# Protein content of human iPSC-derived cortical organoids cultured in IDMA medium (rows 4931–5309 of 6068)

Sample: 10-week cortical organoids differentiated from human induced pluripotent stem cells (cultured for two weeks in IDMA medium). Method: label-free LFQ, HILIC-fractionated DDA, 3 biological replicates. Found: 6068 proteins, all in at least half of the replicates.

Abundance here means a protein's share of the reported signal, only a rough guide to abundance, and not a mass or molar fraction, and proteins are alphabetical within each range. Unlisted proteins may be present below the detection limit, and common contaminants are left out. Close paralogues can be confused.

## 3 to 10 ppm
ABCD2 (ATP-binding cassette sub-family D member 2)
ACAP3 (Arf-GAP with coiled-coil, ANK repeat and PH domain-containing protein 3)
ACSS1 (Acetyl-coenzyme A synthetase 2-like, mitochondrial)
ACTC1 (Actin, alpha cardiac muscle 1)
ACVR1B (Activin receptor type-1B)
ACVR2A (Activin receptor type-2A)
ADAM23 (Disintegrin and metalloproteinase domain-containing protein 23)
ADAMTS3 (A disintegrin and metalloproteinase with thrombospondin motifs 3)
ADCK1 (AarF domain-containing protein kinase 1)
ADCY5 (Adenylate cyclase type 5)
AFTPH (Aftiphilin)
ALG10B/ALG10 (Dol-P-Glc:Glc(2)Man(9)GlcNAc(2)-PP-Dol alpha-1,2-glucosyltransferase)
ALG6 (Dolichyl pyrophosphate Man9GlcNAc2 alpha-1,3-glucosyltransferase)
AMFR (E3 ubiquitin-protein ligase AMFR)
ANAPC1 (Anaphase-promoting complex subunit 1)
ANAPC4 (Anaphase-promoting complex subunit 4)
ANKRD13D (Ankyrin repeat domain-containing protein 13D)
ANTXR1 (Anthrax toxin receptor 1)
AP1S2 (AP-1 complex subunit sigma-2)
ARHGEF1 (Rho guanine nucleotide exchange factor 1)
ARID4B (AT-rich interactive domain-containing protein 4B)
ASAP2 (Arf-GAP with SH3 domain, ANK repeat and PH domain-containing protein 2)
ASCC2 (Activating signal cointegrator 1 complex subunit 2)
ATAD2B (ATPase family AAA domain-containing protein 2B)
ATG13 (Autophagy-related protein 13)
ATP13A2 (Polyamine-transporting ATPase 13A2)
ATPAF1 (ATP synthase mitochondrial F1 complex assembly factor 1)
ATXN3 (Ataxin-3)
AUP1 (Lipid droplet-regulating VLDL assembly factor AUP1)
B3GALT1 (Beta-1,3-galactosyltransferase 1)
B3GALT2 (Beta-1,3-galactosyltransferase 2)
B4GALT4 (Beta-1,4-galactosyltransferase 4)
B4GALT5 (Beta-1,4-galactosyltransferase 5)
BAG3 (BAG family molecular chaperone regulator 3)
BCKDK (Branched-chain alpha-ketoacid dehydrogenase kinase)
BCL7C (B-cell CLL/lymphoma 7 protein family member C)
BICD1 (Protein bicaudal D homolog 1)
BLOC1S2 (Biogenesis of lysosome-related organelles complex 1 subunit 2)
BORCS7 (BLOC-1-related complex subunit 7)
BRAP (BRCA1-associated protein)
BRINP3 (BMP/retinoic acid-inducible neural-specific protein 3)
C11orf98 (Uncharacterized protein C11orf98)
C19orf25 (UPF0449 protein C19orf25)
C6orf120 (UPF0669 protein C6orf120)
CA14 (Carbonic anhydrase 14)
CAST (Calpastatin)
CC2D1B (Coiled-coil and C2 domain-containing protein 1B)
CCDC85B (Coiled-coil domain-containing protein 85B)
CCDC85C (Coiled-coil domain-containing protein 85C)
CCDC9 (Coiled-coil domain-containing protein 9)
CCDC91 (Coiled-coil domain-containing protein 91)
CCDC97 (Coiled-coil domain-containing protein 97)
CCNL1 (Cyclin-L1)
CCNYL1 (Cyclin-Y-like protein 1)
CDC123 (Translation initiation factor eIF2 assembly protein)
CDIPT (CDP-diacylglycerol--inositol 3-phosphatidyltransferase)
CDK19 (Cyclin-dependent kinase 19)
CHD5 (Chromodomain-helicase-DNA-binding protein 5)
CHM (Rab proteins geranylgeranyltransferase component A 1)
CHMP2B (Charged multivesicular body protein 2b)
CHPF (Chondroitin sulfate synthase 2)
CHST1 (Carbohydrate sulfotransferase 1)
CLASRP (CLK4-associating serine/arginine rich protein)
CLK1 (Dual specificity protein kinase CLK1)
CLN5 (Bis(monoacylglycero)phosphate synthase CLN5)
CNNM3 (Metal transporter CNNM3)
CREG1 (Protein CREG1)
CRELD1 (Protein disulfide isomerase CRELD1)
CRLF3 (Cytokine receptor-like factor 3)
CTDP1 (RNA polymerase II subunit A C-terminal domain phosphatase)
CTU2 (Cytoplasmic tRNA 2-thiolation protein 2)
CUX1 (Protein CASP)
CXXC1 (CXXC-type zinc finger protein 1)
DAB1 (Disabled homolog 1)
DAGLB (Diacylglycerol lipase-beta)
DAXX (Death domain-associated protein 6)
DCP1B (mRNA-decapping enzyme 1B)
DDX27 (Probable ATP-dependent RNA helicase DDX27)
DENND4A (C-myc promoter-binding protein)
DENND4C (DENN domain-containing protein 4C)
DEPDC5 (GATOR1 complex protein DEPDC5)
DERL2 (Derlin-2)
DGKA (Diacylglycerol kinase alpha)
DHX8 (ATP-dependent RNA helicase DHX8)
DIPK2A (Divergent protein kinase domain 2A)
DISP2 (Protein dispatched homolog 2)
DMWD (Dystrophia myotonica WD repeat-containing protein)
DNTTIP2 (Deoxynucleotidyltransferase terminal-interacting protein 2)
DPY19L3 (Protein C-mannosyl-transferase DPY19L3)
DSTYK (Dual serine/threonine and tyrosine protein kinase)
DTX4 (E3 ubiquitin-protein ligase DTX4)
DYNC2H1 (Cytoplasmic dynein 2 heavy chain 1)
ECE1 (Endothelin-converting enzyme 1)
EED (Polycomb protein EED)
EIF2AK4 (eIF-2-alpha kinase GCN2)
ELAC2 (Zinc phosphodiesterase ELAC protein 2)
EMG1 (Ribosomal RNA small subunit methyltransferase NEP1)
ENTPD6 (Ectonucleoside triphosphate diphosphohydrolase 6)
ERAP1 (Endoplasmic reticulum aminopeptidase 1)
ESS2 (Splicing factor ESS-2 homolog)
ETNK1 (Ethanolamine kinase 1)
EYA3 (Protein phosphatase EYA3)
FAM168A (Protein FAM168A)
FAM76B (Protein FAM76B)
FAM89B (Leucine repeat adapter protein 25)
FBXL16 (F-box/LRR-repeat protein 16)
FBXL20 (F-box/LRR-repeat protein 20)
FBXW2 (F-box/WD repeat-containing protein 2)
FCSK (L-fucose kinase)
FKBP9 (Peptidyl-prolyl cis-trans isomerase FKBP9)
FLYWCH2 (FLYWCH family member 2)
FOXP1 (Forkhead box protein P1)
FPGT (Fucose-1-phosphate guanylyltransferase)
FRMD5 (FERM domain-containing protein 5)
FRMPD4 (FERM and PDZ domain-containing protein 4)
GDAP2 (Ganglioside-induced differentiation-associated protein 2)
GDF11 (Growth/differentiation factor 11)
GDPD5 (Glycerophosphodiester phosphodiesterase domain-containing protein 5)
GEMIN6 (Gem-associated protein 6)
GLCCI1 (Glucocorticoid-induced transcript 1 protein)
GLTP (Glycolipid transfer protein)
GNA12 (Guanine nucleotide-binding protein subunit alpha-12)
GPKOW (G-patch domain and KOW motifs-containing protein)
GPR89A/GPR89B (Golgi pH regulator A)
GRAMD1B (Protein Aster-B)
GRK6 (G protein-coupled receptor kinase 6)
GTF2E1 (General transcription factor IIE subunit 1)
GUF1 (Translation factor GUF1, mitochondrial)
H0YC42 (Tumor protein D52)
H7C417 (CRAL-TRIO domain-containing protein)
HACL1 (2-hydroxyacyl-CoA lyase 1)
HDAC8 (Histone deacetylase 8)
HIRIP3 (HIRA-interacting protein 3)
HLCS (Biotin--protein ligase)
HNMT (Histamine N-methyltransferase)
HOMER3 (Homer protein homolog 3)
HS1BP3 (HCLS1-binding protein 3)
HSD17B8 ((3R)-3-hydroxyacyl-CoA dehydrogenase)
HSF1 (Heat shock factor protein 1)
HSPA2 (Heat shock-related 70 kDa protein 2)
HYPK (Huntingtin-interacting protein K)
ICA1L (Islet cell autoantigen 1-like protein)
IFT22 (Intraflagellar transport protein 22 homolog)
IKBIP (Inhibitor of nuclear factor kappa-B kinase-interacting protein)
ILK (Scaffold protein ILK)
IMP4 (U3 small nucleolar ribonucleoprotein protein IMP4)
IMPACT (Protein IMPACT)
INTS10 (Integrator complex subunit 10)
INTS11 (Integrator complex subunit 11)
INTS12 (Integrator complex subunit 12)
INTS7 (Integrator complex subunit 7)
ISCA2 (Iron-sulfur cluster assembly 2 homolog, mitochondrial)
KBTBD4 (Kelch repeat and BTB domain-containing protein 4)
KCNQ2 (Potassium voltage-gated channel subfamily KQT member 2)
KDM1B (Lysine-specific histone demethylase 2)
KDM3A (Lysine-specific demethylase 3A)
KMT2A (Histone-lysine N-methyltransferase 2A)
LIX1L (LIX1-like protein)
LPCAT3 (Lysophospholipid acyltransferase 5)
LRCH1 (Leucine-rich repeat and calponin homology domain-containing protein 1)
LRRC14 (Leucine-rich repeat-containing protein 14)
LRRC41 (Leucine-rich repeat-containing protein 41)
MALT1 (Mucosa-associated lymphoid tissue lymphoma translocation protein 1)
MAPK8IP1 (C-Jun-amino-terminal kinase-interacting protein 1)
MAPK9 (Mitogen-activated protein kinase 9)
MBOAT2 (Membrane-bound glycerophospholipid O-acyltransferase 2)
MCUR1 (Mitochondrial calcium uniporter regulator 1)
MED12 (Mediator of RNA polymerase II transcription subunit 12)
MED15 (Mediator of RNA polymerase II transcription subunit 15)
MED16 (Mediator of RNA polymerase II transcription subunit 16)
MED20 (Mediator of RNA polymerase II transcription subunit 20)
MED8 (Mediator of RNA polymerase II transcription subunit 8)
METTL2B (tRNA N(3)-cytidine methyltransferase METTL2B)
MEX3C (RNA-binding E3 ubiquitin-protein ligase MEX3C)
MGAT5 (Alpha-1,6-mannosylglycoprotein 6-beta-N-acetylglucosaminyltransferase A)
MOB2 (MOB kinase activator 2)
MOCS2 (Molybdopterin synthase catalytic subunit)
MON1A (Vacuolar fusion protein MON1 homolog A)
MOV10 (Helicase MOV-10)
MPHOSPH10 (U3 small nucleolar ribonucleoprotein protein MPP10)
MRPL53 (Large ribosomal subunit protein mL53)
MRTO4 (mRNA turnover protein 4 homolog)
MSRA (Mitochondrial peptide methionine sulfoxide reductase)
MSRB2 (Methionine-R-sulfoxide reductase B2, mitochondrial)
MT-ATP8 (ATP synthase F(0) complex subunit 8)
MTPAP (Poly(A) RNA polymerase, mitochondrial)
MUL1 (Mitochondrial ubiquitin ligase activator of NFKB 1)
MYO9B (Unconventional myosin-IXb)
NAB2 (NGFI-A-binding protein 2)
NDUFB6 (NADH dehydrogenase [ubiquinone] 1 beta subcomplex subunit 6)
NETO2 (Neuropilin and tolloid-like protein 2)
NFYC (Nuclear transcription factor Y subunit gamma)
NOC2L (Nucleolar complex protein 2 homolog)
NOC4L (Nucleolar complex protein 4 homolog)
NOL6 (Nucleolar protein 6)
NOL7 (U3 small nucleolar RNA-associated protein NOL7)
NOS1AP (Carboxyl-terminal PDZ ligand of neuronal nitric oxide synthase protein)
NOTCH1 (Neurogenic locus notch homolog protein 1)
NSG1 (Neuronal vesicle trafficking-associated protein 1)
NSUN5 (28S rRNA (cytosine-C(5))-methyltransferase)
NT5C3B (7-methylguanosine phosphate-specific 5'-nucleotidase)
OBI1 (ORC ubiquitin ligase 1)
ORC5 (Origin recognition complex subunit 5)
ORMDL1 (ORM1-like protein 1)
OSCP1 (Protein OSCP1)
OSGEPL1 (tRNA N6-adenosine threonylcarbamoyltransferase, mitochondrial)
PAAF1 (Proteasomal ATPase-associated factor 1)
PARN (Poly(A)-specific ribonuclease PARN)
PASK (PAS domain-containing serine/threonine-protein kinase)
PCBD2 (Pterin-4-alpha-carbinolamine dehydratase 2)
PCDH9 (Protocadherin-9)
PCDHGB4/PCDHGB1 (Protocadherin gamma-B4)
PCF11 (Pre-mRNA cleavage complex 2 protein Pcf11)
PDRG1 (p53 and DNA damage-regulated protein 1)
PDZD2 (PDZ domain-containing protein 2)
PEX6 (Peroxisomal ATPase PEX6)
PGBD5 (PiggyBac transposable element-derived protein 5)
PGGT1B (Geranylgeranyl transferase type-1 subunit beta)
PHACTR1 (Phosphatase and actin regulator 1)
PHC1 (Polyhomeotic-like protein 1)
PHKG2 (Phosphorylase b kinase gamma catalytic chain, liver/testis isoform)
PHRF1 (PHD and RING finger domain-containing protein 1)
PHYH (Phytanoyl-CoA dioxygenase, peroxisomal)
PLA2G6 (85/88 kDa calcium-independent phospholipase A2)
PLCH1 (1-phosphatidylinositol 4,5-bisphosphate phosphodiesterase eta-1)
PLCXD2 (PI-PLC X domain-containing protein 2)
PLEKHM2 (Pleckstrin homology domain-containing family M member 2)
PLOD2 (Procollagen-lysine,2-oxoglutarate 5-dioxygenase 2)
PLPP3 (Phospholipid phosphatase 3)
PMP2 (Myelin P2 protein)
PNKD (Probable thioesterase PNKD)
POLD1 (DNA polymerase delta catalytic subunit)
POLR2D (DNA-directed RNA polymerase II subunit RPB4)
POLR3A (DNA-directed RNA polymerase III subunit RPC1)
POLR3E (DNA-directed RNA polymerase III subunit RPC5)
POP7 (Ribonuclease P protein subunit p20)
PPP1R11 (E3 ubiquitin-protein ligase PPP1R11)
PPP1R37 (Protein phosphatase 1 regulatory subunit 37)
PPTC7 (Protein phosphatase PTC7 homolog)
PRMT3 (Protein arginine N-methyltransferase 3)
PRMT9 (Protein arginine N-methyltransferase 9)
PSMB8 (Proteasome subunit beta type-8)
PTPN5 (Tyrosine-protein phosphatase non-receptor type 5)
PTPRT (Receptor-type tyrosine-protein phosphatase T)
PUDP (Pseudouridine-5'-phosphatase)
PXYLP1 (2-phosphoxylose phosphatase 1)
QPRT (Nicotinate-nucleotide pyrophosphorylase [carboxylating])
RABAC1 (Prenylated Rab acceptor protein 1)
RAP2C (Ras-related protein Rap-2c)
RARS2 (Probable arginine--tRNA ligase, mitochondrial)
RB1 (Retinoblastoma-associated protein)
RBFA (Putative ribosome-binding factor A, mitochondrial)
RBM34 (RNA-binding protein 34)
RBM5 (RNA-binding protein 5)
RCL1 (RNA 3'-terminal phosphate cyclase-like protein)
RCOR2 (REST corepressor 2)
REPS2 (RalBP1-associated Eps domain-containing protein 2)
RETSAT (All-trans-retinol 13,14-reductase)
RICTOR (Rapamycin-insensitive companion of mTOR)
RND3 (Rho-related GTP-binding protein RhoE)
RNF113A (E3 ubiquitin-protein ligase RNF113A)
RNF114 (E3 ubiquitin-protein ligase RNF114)
RNF220 (E3 ubiquitin-protein ligase RNF220)
RPAP2 (Putative RNA polymerase II subunit B1 CTD phosphatase RPAP2)
RPF1 (Ribosome production factor 1)
RPL7L1 (Ribosomal protein uL30-like)
RPP40 (Ribonuclease P protein subunit p40)
RPUSD2 (Pseudouridylate synthase RPUSD2)
RRP7A (Ribosomal RNA-processing protein 7 homolog A)
RRP8 (Ribosomal RNA-processing protein 8)
RSPRY1 (RING finger and SPRY domain-containing protein 1)
RUNDC3B (RUN domain-containing protein 3B)
RWDD1 (RWD domain-containing protein 1)
RXRA (Retinoic acid receptor RXR-alpha)
SARAF (Store-operated calcium entry-associated regulatory factor)
SBNO1 (Protein strawberry notch homolog 1)
SELENOS (Selenoprotein S)
SELENOT (Thioredoxin reductase-like selenoprotein T)
SEMA4D (Semaphorin-4D)
SH3PXD2A (SH3 and PX domain-containing protein 2A)
SLC12A4 (Solute carrier family 12 member 4)
SLC22A17 (Solute carrier family 22 member 17)
SLC25A16 (Solute carrier family 25 member 16)
SLC25A20 (Mitochondrial carnitine/acylcarnitine carrier protein)
SLC25A40 (Mitochondrial glutathione transporter SLC25A40)
SLC25A52 (Mitochondrial nicotinamide adenine dinucleotide transporter SLC25A52)
SLC27A3 (Long-chain fatty acid transport protein 3)
SLC35B2 (Adenosine 3'-phospho 5'-phosphosulfate transporter 1)
SLC6A8 (Sodium- and chloride-dependent creatine transporter 1)
SMIM13 (Small integral membrane protein 13)
SMUG1 (Single-strand selective monofunctional uracil DNA glycosylase)
SNTB2 (Beta-2-syntrophin)
SNX8 (Sorting nexin-8)
SORCS1 (VPS10 domain-containing receptor SorCS1)
SOX2 (Transcription factor SOX-2)
SPART (Spartin)
SPG21 (Maspardin)
SPINT2 (Kunitz-type protease inhibitor 2)
SPOCK2 (Testican-2)
SPR (Sepiapterin reductase)
SRA1 (Steroid receptor RNA activator 1)
SRBD1 (S1 RNA-binding domain-containing protein 1)
ST6GAL2 (Beta-galactoside alpha-2,6-sialyltransferase 2)
ST8SIA3 (Alpha-N-acetylneuraminate alpha-2,8-sialyltransferase ST8SIA3)
STIM2 (Stromal interaction molecule 2)
STXBP6 (Syntaxin-binding protein 6)
SUPT7L (STAGA complex 65 subunit gamma)
SUZ12 (Polycomb protein SUZ12)
SYT6 (Synaptotagmin-6)
TAB2 (TGF-beta-activated kinase 1 and MAP3K7-binding protein 2)
TAF5 (Transcription initiation factor TFIID subunit 5)
TAF6 (Transcription initiation factor TFIID subunit 6)
TAF7 (Transcription initiation factor TFIID subunit 7)
TAOK3 (Serine/threonine-protein kinase TAO3)
TAP1 (Antigen peptide transporter 1)
TASOR (Protein TASOR)
TBC1D10A (TBC1 domain family member 10A)
TBC1D14 (TBC1 domain family member 14)
TBC1D7 (TBC1 domain family member 7)
TELO2 (Telomere length regulation protein TEL2 homolog)
TFPI (Tissue factor pathway inhibitor)
TGOLN2 (Trans-Golgi network integral membrane protein 2)
THBS2 (Thrombospondin-2)
THEM6 (Protein THEM6)
THG1L (Probable tRNA(His) guanylyltransferase)
THOC7 (THO complex subunit 7)
TIMM22 (Mitochondrial import inner membrane translocase subunit Tim22)
TLK2 (Serine/threonine-protein kinase tousled-like 2)
TMA16 (Translation machinery-associated protein 16)
TMBIM6 (Bax inhibitor 1)
TMEM177 (Transmembrane protein 177)
TMEM186 (Transmembrane protein 186)
TMEM59L (Transmembrane protein 59-like)
TMF1 (TATA element modulatory factor)
TNRC6B (Trinucleotide repeat-containing gene 6B protein)
TOR1B (Torsin-1B)
TP53I3 (Quinone oxidoreductase PIG3)
TRIP11 (Thyroid receptor-interacting protein 11)
TRMT6 (tRNA (adenine(58)-N(1))-methyltransferase non-catalytic subunit TRM6)
TRMT61B (tRNA (adenine(58)-N(1))-methyltransferase, mitochondrial)
TTC27 (Tetratricopeptide repeat protein 27)
TTC33 (Tetratricopeptide repeat protein 33)
TUBGCP4 (Gamma-tubulin complex component 4)
TXNL4A (Thioredoxin-like protein 4A)
TYMS (Thymidylate synthase)
UBP1 (Upstream-binding protein 1)
UHRF1 (E3 ubiquitin-protein ligase UHRF1)
UQCC4 (Ubiquinol-cytochrome c reductase complex assembly factor 4)
UQCC6 (Ubiquinol-cytochrome c reductase complex assembly factor 6)
USP13 (Ubiquitin carboxyl-terminal hydrolase 13)
USP25 (Ubiquitin carboxyl-terminal hydrolase 25)
USP30 (Ubiquitin carboxyl-terminal hydrolase 30)
USP31 (Ubiquitin carboxyl-terminal hydrolase 31)
USP46 (Ubiquitin carboxyl-terminal hydrolase 46)
VASP (Vasodilator-stimulated phosphoprotein)
VKORC1L1 (Vitamin K epoxide reductase complex subunit 1-like protein 1)
VMP1 (Vacuole membrane protein 1)
WAPL (Wings apart-like protein homolog)
WDCP (WD repeat and coiled-coil-containing protein)
WDR75 (WD repeat-containing protein 75)
WIPF2 (WAS/WASL-interacting protein family member 2)
XPO6 (Exportin-6)
YIPF5 (Protein YIPF5)
YJU2 (Splicing factor YJU2)
YRDC (Threonylcarbamoyl-AMP synthase)
ZC3H6 (Zinc finger CCCH domain-containing protein 6)
ZCCHC8 (Zinc finger CCHC domain-containing protein 8)
ZDHHC17 (Palmitoyltransferase ZDHHC17)
ZDHHC5 (Palmitoyltransferase ZDHHC5)
ZFP91 (E3 ubiquitin-protein ligase ZFP91)
ZFYVE9 (Zinc finger FYVE domain-containing protein 9)
ZKSCAN1 (Zinc finger protein with KRAB and SCAN domains 1)
ZNF292 (Zinc finger protein 292)
ZNF358 (Zinc finger protein 358)
ZNF428 (Zinc finger protein 428)
ZNF451 (E3 SUMO-protein ligase ZNF451)
ZNF579 (Zinc finger protein 579)
ZNF830 (Zinc finger protein 830)
ZNRF1 (E3 ubiquitin-protein ligase ZNRF1)